Vitis vinifera VIT_04s0008g00490, Profilin

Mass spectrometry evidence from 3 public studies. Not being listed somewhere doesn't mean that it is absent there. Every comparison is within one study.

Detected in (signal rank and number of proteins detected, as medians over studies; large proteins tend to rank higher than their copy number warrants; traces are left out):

  leaf petiole (Vitis vinifera with Grapevine red blotch virus) — no. 810 of 4000 (1 study)
  berry skin (Vitis vinifera with Vitis berlandieri with Vitis riparia) — no. 500 of 1000 (1 study)
  leaf petiole — no. 1100 of 3900 (1 study)
  berry skin — no. 610 of 1000 (1 study)
  young leaf (Vitis vinifera with Grapevine red blotch virus) — no. 1100 of 2400 (1 study)
  young leaf — no. 1100 of 2400 (1 study)
  leaf (Vitis vinifera with Grapevine red blotch virus) — no. 1600 of 3000 (1 study)
  leaf — no. 1700 of 2900 (1 study)

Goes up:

  berry mesocarp of Niagara Rosada grapevine | veraison vs pre-veraison | 3.1x (n=3)
  berry mesocarp of Niagara Rosada grapevine | post-veraison vs pre-veraison | 2.6x (n=3)